## Human HEK293 cell mitoplasts lacking the F1 assembly factors ATPAF1, ATPAF2 and FMC1, compared with wild-type cells (rows 1–151 of 303)

Human ATP synthase is built from modules, and its catalytic F1 part is assembled with help from dedicated factors. ATPAF1 and ATPAF2 act as chaperones for the β- and α-subunits, and FMC1 assists the same stage. All three genes were disrupted together by CRISPR in HEK293 cells. Mitoplasts, which are mitochondria stripped of their outer membrane, were compared with those from the parental cells by SILAC.

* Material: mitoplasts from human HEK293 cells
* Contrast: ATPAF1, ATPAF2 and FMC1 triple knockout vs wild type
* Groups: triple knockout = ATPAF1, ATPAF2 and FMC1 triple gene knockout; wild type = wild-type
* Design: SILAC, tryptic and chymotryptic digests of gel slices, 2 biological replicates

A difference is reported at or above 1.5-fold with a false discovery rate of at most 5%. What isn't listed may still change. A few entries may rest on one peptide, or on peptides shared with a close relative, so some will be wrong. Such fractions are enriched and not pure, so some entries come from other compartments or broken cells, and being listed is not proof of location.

Of 3690 proteins tested, 164 were higher and 139 lower in “triple knockout” than in “wild type”.

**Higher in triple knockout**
{"gene name": "RAB32", "name": "Ras-related protein Rab-32", "fold": "3.5-fold"}
{"gene name": "ABAT", "name": "4-aminobutyrate aminotransferase, mitochondrial", "fold": "3.3-fold"}
{"gene name": "RBM3", "name": "RNA-binding protein 3", "fold": "2.9-fold"}
{"gene name": "SDF4", "name": "45 kDa calcium-binding protein", "fold": "2.9-fold"}
{"gene name": "FUCA1", "name": "Tissue alpha-L-fucosidase", "fold": "2.8-fold"}
{"gene name": "LRP1", "name": "Prolow-density lipoprotein receptor-related protein 1", "fold": "2.5-fold"}
{"gene name": "PLPP3", "name": "Phospholipid phosphatase 3", "fold": "2.4-fold"}
{"gene name": "EPHA4", "name": "Ephrin type-A receptor 4", "fold": "2.3-fold"}
{"gene name": "HGSNAT", "name": "Heparan-alpha-glucosaminide N-acetyltransferase", "fold": "2.3-fold"}
{"gene name": "CTSB", "name": "Cathepsin B", "fold": "2.2-fold"}
{"gene name": "NIF3L1", "name": "NIF3-like protein 1", "fold": "2.2-fold"}
{"gene name": "PRR3", "name": "Proline-rich protein 3", "fold": "2.2-fold"}
{"gene name": "METTL9", "name": "Protein-L-histidine N-pros-methyltransferase", "fold": "2.1-fold"}
{"gene name": "TMEM164", "name": "Transmembrane protein 164", "fold": "2.1-fold"}
{"gene name": "GLA", "name": "Alpha-galactosidase A", "fold": "2.1-fold"}
{"gene name": "MAN2B1", "name": "Lysosomal alpha-mannosidase", "fold": "2.1-fold"}
{"gene name": "BASP1", "name": "Brain acid soluble protein 1", "fold": "2.1-fold"}
{"gene name": "GNG2", "name": "Guanine nucleotide-binding protein G(I)/G(S)/G(O) subunit gamma-2", "fold": "2.1-fold"}
{"gene name": "MFSD5", "name": "Molybdate-anion transporter", "fold": "2.1-fold"}
{"gene name": "COLEC12", "name": "Collectin-12", "fold": "2.1-fold"}
{"gene name": "CD44", "name": "CD44 antigen", "fold": "2.1-fold"}
{"gene name": "FDXR", "name": "NADPH:adrenodoxin oxidoreductase, mitochondrial", "fold": "2-fold"}
{"gene name": "RAB3A", "name": "Ras-related protein Rab-3A", "fold": "2-fold"}
{"gene name": "SGSH", "name": "N-sulphoglucosamine sulphohydrolase", "fold": "2-fold"}
{"gene name": "ATP5IF1", "name": "ATPase inhibitor, mitochondrial", "fold": "1.9-fold"}
{"gene name": "PPTC7", "name": "Protein phosphatase PTC7 homolog", "fold": "1.9-fold"}
{"gene name": "FKBP14", "name": "Peptidyl-prolyl cis-trans isomerase FKBP14", "fold": "1.9-fold"}
{"gene name": "EFHD1", "name": "EF-hand domain-containing protein D1", "fold": "1.9-fold"}
{"gene name": "PTCD2", "name": "Pentatricopeptide repeat-containing protein 2, mitochondrial", "fold": "1.9-fold"}
{"gene name": "RAMAC", "name": "RNA guanine-N7 methyltransferase activating subunit", "fold": "1.9-fold"}
{"gene name": "CTSC", "name": "Dipeptidyl peptidase 1", "fold": "1.8-fold"}
{"gene name": "DTYMK", "name": "Thymidylate kinase", "fold": "1.8-fold"}
{"gene name": "SEZ6L2", "name": "Seizure 6-like protein 2", "fold": "1.8-fold"}
{"gene name": "ATL1", "name": "Atlastin-1", "fold": "1.8-fold"}
{"gene name": "TMEM163", "name": "Transmembrane protein 163", "fold": "1.8-fold"}
{"gene name": "ALKBH7", "name": "Alpha-ketoglutarate-dependent dioxygenase alkB homolog 7, mitochondrial", "fold": "1.8-fold"}
{"gene name": "NME4", "name": "Nucleoside diphosphate kinase, mitochondrial", "fold": "1.8-fold"}
{"gene name": "CKS2", "name": "Cyclin-dependent kinases regulatory subunit 2", "fold": "1.8-fold"}
{"gene name": "EPHX1", "name": "Epoxide hydrolase 1", "fold": "1.8-fold"}
{"gene name": "FDX2", "name": "Ferredoxin-2, mitochondrial", "fold": "1.8-fold"}
{"gene name": "SLC66A1", "name": "Lysosomal amino acid transporter 1 homolog", "fold": "1.8-fold"}
{"gene name": "GDE1", "name": "Glycerophosphodiester phosphodiesterase 1", "fold": "1.8-fold"}
{"gene name": "PRCP", "name": "Lysosomal Pro-X carboxypeptidase", "fold": "1.8-fold"}
{"gene name": "PEDS1", "name": "Plasmanylethanolamine desaturase 1", "fold": "1.8-fold"}
{"gene name": "ATAD3B", "name": "ATPase family AAA domain-containing protein 3B", "fold": "1.8-fold"}
{"gene name": "DHRS3", "name": "Short-chain dehydrogenase/reductase 3", "fold": "1.8-fold"}
{"gene name": "RDH10", "name": "Retinol dehydrogenase 10", "fold": "1.8-fold"}
{"gene name": "PMVK", "name": "Phosphomevalonate kinase", "fold": "1.8-fold"}
{"gene name": "PLD3", "name": "5'-3' exonuclease PLD3", "fold": "1.8-fold"}
{"gene name": "DNAJC5", "name": "DnaJ homolog subfamily C member 5", "fold": "1.8-fold"}
{"gene name": "ELOVL7", "name": "Very long chain fatty acid elongase 7", "fold": "1.8-fold"}
{"gene name": "RTN1", "name": "Reticulon-1", "fold": "1.8-fold"}
{"gene name": "LNPK", "name": "Endoplasmic reticulum junction formation protein lunapark", "fold": "1.8-fold"}
{"gene name": "SCPEP1", "name": "Retinoid-inducible serine carboxypeptidase", "fold": "1.8-fold"}
{"gene name": "TMEM222", "name": "Transmembrane protein 222", "fold": "1.8-fold"}
{"gene name": "CHCHD2/CHCHD2P9", "name": "Coiled-coil-helix-coiled-coil-helix domain-containing protein 2", "fold": "1.8-fold"}
{"gene name": "MOCS1", "name": "Molybdenum cofactor biosynthesis protein 1", "fold": "1.8-fold"}
{"gene name": "KIF4A/KIF4B", "name": "Chromosome-associated kinesin KIF4A", "fold": "1.8-fold"}
{"gene name": "SCD5", "name": "Stearoyl-CoA desaturase 5", "fold": "1.7-fold"}
{"gene name": "SLC35B2", "name": "Adenosine 3'-phospho 5'-phosphosulfate transporter 1", "fold": "1.7-fold"}
{"gene name": "CLN3", "name": "Battenin", "fold": "1.7-fold"}
{"gene name": "BLMH", "name": "Bleomycin hydrolase", "fold": "1.7-fold"}
{"gene name": "PROCR", "name": "Endothelial protein C receptor", "fold": "1.7-fold"}
{"gene name": "ABCA3", "name": "Phospholipid-transporting ATPase ABCA3", "fold": "1.7-fold"}
{"gene name": "GPRC5A", "name": "Retinoic acid-induced protein 3", "fold": "1.7-fold"}
{"gene name": "TMT1A", "name": "Thiol S-methyltransferase TMT1A", "fold": "1.7-fold"}
{"gene name": "H6PD", "name": "GDH/6PGL endoplasmic bifunctional protein", "fold": "1.7-fold"}
{"gene name": "KYAT3", "name": "Kynurenine--oxoglutarate transaminase 3", "fold": "1.7-fold"}
{"gene name": "ALG6", "name": "Dolichyl pyrophosphate Man9GlcNAc2 alpha-1,3-glucosyltransferase", "fold": "1.7-fold"}
{"gene name": "NUP35", "name": "Nucleoporin NUP35", "fold": "1.7-fold"}
{"gene name": "SIRT2", "name": "NAD-dependent protein deacetylase sirtuin-2", "fold": "1.7-fold"}
{"gene name": "LYRM1", "name": "LYR motif-containing protein 1", "fold": "1.7-fold"}
{"gene name": "RNMT", "name": "mRNA cap guanine-N(7) methyltransferase", "fold": "1.7-fold"}
{"gene name": "PEX11G", "name": "Peroxisomal membrane protein 11C", "fold": "1.7-fold"}
{"gene name": "SLC35A2", "name": "UDP-galactose translocator", "fold": "1.7-fold"}

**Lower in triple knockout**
{"gene name": "FMC1", "protein": "Protein FMC1 homolog", "fold": "15-fold"}
{"gene name": "ATPAF1", "protein": "ATP synthase mitochondrial F1 complex assembly factor 1", "fold": "15-fold"}
{"gene name": "ATPAF2", "protein": "ATP synthase mitochondrial F1 complex assembly factor 2", "fold": "14-fold"}
{"gene name": "PRXL2A", "protein": "Peroxiredoxin-like 2A", "fold": "12-fold"}
{"gene name": "TSPO", "protein": "Translocator protein", "fold": "7.3-fold"}
{"gene name": "ATP5PD", "protein": "ATP synthase peripheral stalk subunit d, mitochondrial", "fold": "5.5-fold"}
{"gene name": "ATP5PO", "protein": "ATP synthase peripheral stalk subunit OSCP, mitochondrial", "fold": "5.4-fold"}
{"gene name": "ATP5PB", "protein": "ATP synthase peripheral stalk subunit b, mitochondrial", "fold": "5.4-fold"}
{"gene name": "ATP5MG", "protein": "ATP synthase F(0) complex subunit g, mitochondrial", "fold": "5.2-fold"}
{"gene name": "ATP5F1A", "protein": "ATP synthase F(1) complex subunit alpha, mitochondrial", "fold": "5.1-fold"}
{"gene name": "ATP5PF", "protein": "ATP synthase peripheral stalk subunit F6, mitochondrial", "fold": "4.8-fold"}
{"gene name": "MT-ATP8", "protein": "ATP synthase F(0) complex subunit 8", "fold": "4.7-fold"}
{"gene name": "ATP5MF", "protein": "ATP synthase F(0) complex subunit f, mitochondrial", "fold": "4.5-fold"}
{"gene name": "ATP5ME", "protein": "ATP synthase F(0) complex subunit e, mitochondrial", "fold": "4.4-fold"}
{"gene name": "ATP5F1B", "protein": "ATP synthase F(1) complex subunit beta, mitochondrial", "fold": "4.4-fold"}
{"gene name": "MT-ATP6", "protein": "ATP synthase F(0) complex subunit a", "fold": "4.2-fold"}
{"gene name": "GK/GK3", "protein": "Glycerol kinase", "fold": "4.1-fold"}
{"gene name": "PTBP2", "protein": "Polypyrimidine tract-binding protein 2", "fold": "4-fold"}
{"gene name": "INF2", "protein": "Inverted formin-2", "fold": "3.5-fold"}
{"gene name": "ATP5MJ", "protein": "ATP synthase F(0) complex subunit j, mitochondrial", "fold": "3.3-fold"}
{"gene name": "ATP5F1C", "protein": "ATP synthase F(1) complex subunit gamma, mitochondrial", "fold": "2.9-fold"}
{"gene name": "OGDHL", "protein": "2-oxoglutarate dehydrogenase-like, mitochondrial", "fold": "2.8-fold"}
{"gene name": "SLC2A3/SLC2A14", "protein": "Solute carrier family 2, facilitated glucose transporter member 3", "fold": "2.8-fold"}
{"gene name": "GPM6A", "protein": "Neuronal membrane glycoprotein M6-a", "fold": "2.6-fold"}
{"gene name": "ATP5MK", "protein": "ATP synthase F(0) complex subunit k, mitochondrial", "fold": "2.6-fold"}
{"gene name": "CNTN1", "protein": "Contactin-1", "fold": "2.5-fold"}
{"gene name": "CNTNAP1", "protein": "Contactin-associated protein 1", "fold": "2.5-fold"}
{"gene name": "EGFL7", "protein": "Epidermal growth factor-like protein 7", "fold": "2.5-fold"}
{"gene name": "H2BC21/H2BC3/H2BC17/…", "protein": "Histone H2B type 2-E", "fold": "2.4-fold"}
{"gene name": "MAL2", "protein": "Protein MAL2", "fold": "2.4-fold"}
{"gene name": "FAM210A", "protein": "Protein FAM210A", "fold": "2.4-fold"}
{"gene name": "ATP1A3/ATP1A2", "protein": "Sodium/potassium-transporting ATPase subunit alpha-3", "fold": "2.3-fold"}
{"gene name": "SPINT2", "protein": "Kunitz-type protease inhibitor 2", "fold": "2.3-fold"}
{"gene name": "ACLY", "protein": "ATP-citrate synthase", "fold": "2.3-fold"}
{"gene name": "H2BC14/H2BC15/H2BC9/…", "protein": "Histone H2B type 1-M", "fold": "2.2-fold"}
{"gene name": "ACACA", "protein": "Acetyl-CoA carboxylase 1", "fold": "2.2-fold"}
{"gene name": "GHITM", "protein": "Growth hormone-inducible transmembrane protein", "fold": "2.2-fold"}
{"gene name": "H2AC20/H2AC18/H2AC14/…", "protein": "Histone H2A type 2-C", "fold": "2.2-fold"}
{"gene name": "EPPK1", "protein": "Epiplakin", "fold": "2.2-fold"}
{"gene name": "ELOVL5", "protein": "Very long chain fatty acid elongase 5", "fold": "2.1-fold"}
{"gene name": "SNTB1", "protein": "Beta-1-syntrophin", "fold": "2.1-fold"}
{"gene name": "PALD1", "protein": "Paladin", "fold": "2.1-fold"}
{"gene name": "UBE2M", "protein": "NEDD8-conjugating enzyme Ubc12", "fold": "2-fold"}
{"gene name": "LSS", "protein": "Lanosterol synthase", "fold": "2-fold"}
{"gene name": "GHDC", "protein": "GH3 domain-containing protein", "fold": "2-fold"}
{"gene name": "H2AX/H2AC1", "protein": "Histone H2AX", "fold": "2-fold"}
{"gene name": "FASN", "protein": "Fatty acid synthase", "fold": "2-fold"}
{"gene name": "EDIL3", "protein": "EGF-like repeat and discoidin I-like domain-containing protein 3", "fold": "2-fold"}
{"gene name": "SQLE", "protein": "Squalene monooxygenase", "fold": "2-fold"}
{"gene name": "FAM241B", "protein": "Protein FAM241B", "fold": "2-fold"}
{"gene name": "PYCR3", "protein": "Pyrroline-5-carboxylate reductase 3", "fold": "1.9-fold"}
{"gene name": "ULBP1", "protein": "UL16-binding protein 1", "fold": "1.9-fold"}
{"gene name": "FAR1", "protein": "Fatty acyl-CoA reductase 1", "fold": "1.9-fold"}
{"gene name": "H3-7", "protein": "Histone H3-7", "fold": "1.9-fold"}
{"gene name": "PSME3", "protein": "Proteasome activator complex subunit 3", "fold": "1.9-fold"}
{"gene name": "CYP4X1", "protein": "Cytochrome P450 4X1", "fold": "1.9-fold"}
{"gene name": "FADS2", "protein": "Acyl-CoA 6-desaturase", "fold": "1.9-fold"}
{"gene name": "SLC4A7", "protein": "Sodium bicarbonate cotransporter 3", "fold": "1.8-fold"}
{"gene name": "DDX52", "protein": "Probable ATP-dependent RNA helicase DDX52", "fold": "1.8-fold"}
{"gene name": "AHCYL1", "protein": "S-adenosylhomocysteine hydrolase-like protein 1", "fold": "1.8-fold"}
{"gene name": "SLC6A15", "protein": "Sodium-dependent neutral amino acid transporter B(0)AT2", "fold": "1.8-fold"}
{"gene name": "ANAPC4", "protein": "Anaphase-promoting complex subunit 4", "fold": "1.8-fold"}
{"gene name": "MPP2", "protein": "MAGUK p55 subfamily member 2", "fold": "1.8-fold"}
{"gene name": "FCGRT", "protein": "IgG receptor FcRn large subunit p51", "fold": "1.8-fold"}
{"gene name": "RCC1", "protein": "Regulator of chromosome condensation", "fold": "1.8-fold"}
{"gene name": "ATP8B3", "protein": "Phospholipid-transporting ATPase IK", "fold": "1.8-fold"}
{"gene name": "MTFP1", "protein": "Mitochondrial fission process protein 1", "fold": "1.8-fold"}
{"gene name": "GOPC", "protein": "Golgi-associated PDZ and coiled-coil motif-containing protein", "fold": "1.7-fold"}
{"gene name": "RAB39B", "protein": "Ras-related protein Rab-39B", "fold": "1.7-fold"}
{"gene name": "NMT1", "protein": "Glycylpeptide N-tetradecanoyltransferase 1", "fold": "1.7-fold"}
{"gene name": "HSPH1", "protein": "Heat shock protein 105 kDa", "fold": "1.7-fold"}
{"gene name": "CSTB", "protein": "Cystatin-B", "fold": "1.7-fold"}
{"gene name": "ANAPC1", "protein": "Anaphase-promoting complex subunit 1", "fold": "1.7-fold"}
{"gene name": "DNAJC7", "protein": "DnaJ homolog subfamily C member 7", "fold": "1.7-fold"}
{"gene name": "ERBB2", "protein": "Receptor tyrosine-protein kinase erbB-2", "fold": "1.7-fold"}
{"gene name": "VAT1", "protein": "Synaptic vesicle membrane protein VAT-1 homolog", "fold": "1.7-fold"}

Subunits from every part of ATP synthase are lower in the knockout, including the α- and β-subunits, the peripheral stalk and the membrane subunits. The inhibitor protein IF1 moves the other way. The knockout is a single clonal line, so changes outside the enzyme may partly reflect differences between clones, such as higher lysosomal hydrolases (CTSB, GLA, MAN2B1, SGSH).